Rab3gap1 Rab3 GTPase-activating protein catalytic subunit, Rattus norvegicus

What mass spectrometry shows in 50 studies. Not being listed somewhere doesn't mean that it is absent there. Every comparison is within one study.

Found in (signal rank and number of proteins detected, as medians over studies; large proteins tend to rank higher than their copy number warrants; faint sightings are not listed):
NR8383 cells: #110 of 6000 (1 study)
lateral septum: #1100 of 3800 (1 study)
INS-1 cells: #1400 of 5000 (1 study)
INS-1 832/13 cells: #1100 of 3200 (1 study)
neurointermediate lobe of pituitary: #1700 of 7400 (2 studies, 1500 to 1900)
medial amygdala: #1400 of 4500 (1 study)
spermatocytes: #1500 of 4300 (1 study)
medial prefrontal cortex: #1500 of 4500 (1 study)
spinal cord: #1700 of 5500 (4 studies, 140 to 2600)
trigeminal ganglion: #1800 of 4800 (1 study)
hippocampus: #1900 of 4800 (7 studies, 1000 to 2300)
spermatids: #1800 of 4200 (1 study)
bone marrow mesenchymal stromal cells: #2400 of 7300 (1 study)
primitive heart tube: #2300 of 7100 (1 study)
cultured neuronal cells: #2200 of 6300 (1 study)
nucleus accumbens: #2200 of 5900 (2 studies, 1700 to 2700)
INS-1E cells: #3000 of 10000 (1 study)
left atrium: #2200 of 5600 (1 study)
cortical neurons: #2100 of 4700 (1 study)
right atrium: #2400 of 5700 (1 study)
oligodendrocyte precursor cells: #1800 of 3400 (1 study)
brain: #1800 of 3100 (6 studies, 1400 to 2000)
testis: #2100 of 4200 (2 studies, 2000 to 2100)
cerebellum molecular layer: #2300 of 5100 (1 study)
astrocytes: #1900 of 3700 (1 study)
lung: #2900 of 7600 (2 studies, 2800 to 2900)
cerebellar white matter: #2300 of 4900 (1 study)
prostate: #2000 of 3900 (1 study)
neocortex: #1900 of 3300 (1 study)
frontal cortex: #2500 of 5800 (2 studies, 2200 to 2800)
left ventricle: #2500 of 5400 (1 study)
right ventricle: #2500 of 5300 (1 study)
R28 cells: #2300 of 4200 (1 study)
heart primordium: #3000 of 7200 (1 study)
kidney: #3100 of 7600 (2 studies, 2500 to 3700)
submandibular gland: #2500 of 4700 (1 study)
PC12 cells: #2400 of 3700 (2 studies, 2200 to 2500)
liver: #2800 of 5200 (2 studies, 1200 to 4400)
glomerulus: #3600 of 6200 (1 study)
kidney tubules: #3600 of 5900 (1 study)

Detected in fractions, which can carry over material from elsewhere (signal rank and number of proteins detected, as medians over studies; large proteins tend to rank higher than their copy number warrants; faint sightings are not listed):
L6 myoblasts, membranes: #1200 of 6200 (1 study)
INS-1E cells, membranes: #2600 of 9300 (1 study)

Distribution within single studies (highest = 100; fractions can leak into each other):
testis 100, skeletal muscle 73, lung 60, kidney 37
fractions of INS-1E cells: cytoplasm 100, membranes 86, whole 80, nucleus 19

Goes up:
rat PC12 cells (total cell lysate); ATG5 knockout vs wild type: 2-fold (n=3)

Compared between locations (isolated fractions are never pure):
Rattus norvegicus INS-1E cells; nucleus vs total lysate: 4.4-fold lower (n=3)
Rattus norvegicus; leg muscle vs kidney: 2.1-fold higher (n=4)
Rattus norvegicus; testis vs kidney: 2.7-fold higher (n=4)